# LPE O-18:1

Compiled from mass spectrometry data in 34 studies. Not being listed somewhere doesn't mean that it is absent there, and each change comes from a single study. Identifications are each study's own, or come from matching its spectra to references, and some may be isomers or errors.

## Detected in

• blood plasma (Homo sapiens); 2 studies
• left ventricle (Homo sapiens); 2 studies
• skeletal muscle (Mus musculus); 2 studies
• liver (Mus musculus); 2 studies
• 1771 cells (Canis lupus familiaris); 1 study
• 17CM98 cells (Canis lupus familiaris); 1 study
• Abram cells (Canis lupus familiaris); 1 study
• Angus cells (Canis lupus familiaris); 1 study
• Bliley cells (Canis lupus familiaris); 1 study
• C2 cells (Canis lupus familiaris); 1 study
• CML10C2 cells (Canis lupus familiaris); 1 study
• CML6M cells (Canis lupus familiaris); 1 study
• CMT12 cells (Canis lupus familiaris); 1 study
• CMT27 cells (Canis lupus familiaris); 1 study
• CTAC cells (Canis lupus familiaris); 1 study
• Cindy-HSA cells (Canis lupus familiaris); 1 study
• D17 cells (Canis lupus familiaris); 1 study
• DH82 cells (Canis lupus familiaris); 1 study
• Den-HSA cells (Canis lupus familiaris); 1 study
• Gracie cells (Canis lupus familiaris); 1 study
• HMPOS cells (Canis lupus familiaris); 1 study
• Jones cells (Canis lupus familiaris); 1 study
• Kinsey cells (Canis lupus familiaris); 1 study
• McKinley cells (Canis lupus familiaris); 1 study
• Nike cells (Canis lupus familiaris); 1 study
• OS24 cells (Canis lupus familiaris); 1 study
• OSA8 cells (Canis lupus familiaris); 1 study
• PARKS cells (Canis lupus familiaris); 1 study
• SB cells (Canis lupus familiaris); 1 study
• STSA-1 cells (Canis lupus familiaris); 1 study
• Tyler1 cells (Canis lupus familiaris); 1 study
• Tyler2 cells (Canis lupus familiaris); 1 study
• Yamane cells (Canis lupus familiaris); 1 study
• skeletal muscle (Danio rerio); 1 study
• whole body (Haemonchus contortus); 1 study
• HEK293 cells (Homo sapiens); 1 study
• tongue (Homo sapiens); 1 study
• BE(1)N cells (Homo sapiens); 1 study
• BE(2) cells (Homo sapiens); 1 study
• CHLA-122 cells (Homo sapiens); 1 study
• CHLA-136 cells (Homo sapiens); 1 study
• CHLA-15 cells (Homo sapiens); 1 study
• CHLA-20 cells (Homo sapiens); 1 study
• COG-N-144 cells (Homo sapiens); 1 study
• COG-N-145 cells (Homo sapiens); 1 study
• hepatocytes (Homo sapiens); 1 study
• feces (Homo sapiens); 1 study
• bone (Homo sapiens); 1 study
• brain organoids (Homo sapiens); 1 study
• stool (Homo sapiens); 1 study
• A375 cells (Homo sapiens); 1 study
• A549 cells (Homo sapiens); 1 study
• A549 cells (Homo sapiens with Rickettsia parkeri); 1 study
• HCT116 spheroids (Homo sapiens); 1 study
• HT-29 spheroids (Homo sapiens); 1 study
• MIA PaCa-2 cells (Homo sapiens); 1 study
• frontal cortex (Homo sapiens); 1 study
• blood (Homo sapiens); 1 study
• RCC4 cells (Homo sapiens); 1 study
• dorsolateral prefrontal cortex (Homo sapiens); 1 study
• brain (Mesocricetus auratus); 1 study
• C2C12 cells (Mus musculus); 1 study
• adrenal gland (Mus musculus); 1 study
• brain (Mus musculus); 1 study
• brown adipose tissue (Mus musculus); 1 study
• ear skin (Mus musculus); 1 study
• eye (Mus musculus); 1 study
• feces (Mus musculus); 1 study
• kidney (Mus musculus); 1 study
• small intestine (Mus musculus); 1 study
• testis (Mus musculus); 1 study
• epididymal adipose tissue (Mus musculus); 1 study
• cerebral cortex (Mus musculus); 1 study
• gastroesophageal junction (Mus musculus); 1 study
• blood serum (Mus musculus); 1 study
• heart (Mus musculus); 1 study
• blood plasma (Mus musculus); 1 study
• lung (Mus musculus); 1 study
• bone marrow-derived macrophages (Mus musculus); 1 study
• optic chiasm (Xenopus laevis); 1 study
• optic tectum (Xenopus laevis); 1 study

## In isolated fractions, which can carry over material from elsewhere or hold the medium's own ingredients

• frontal cortex, extracellular vesicles (Homo sapiens); 1 study
• skeletal muscle, mitochondria (Mus musculus); 1 study

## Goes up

• PTEN and TP53 knockout vs wild type, both 1 month old [human iPSC-derived brain organoids]: 1.6-fold (n=5)
• high fat diet vs control diet, in CHCHD10 S55L heterozygous mice [heart of 75-day-old mice]: 3-fold (n=8)

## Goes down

• skeletonised bone after 219-872 days outdoors vs fresh bone before placement [anterior midshaft tibial cortical bone of human female body donors]: 28-fold (n=4)
• LPS plus IFNγ vs untreated [bone marrow-derived macrophages from mice]: 2.2-fold (n=4)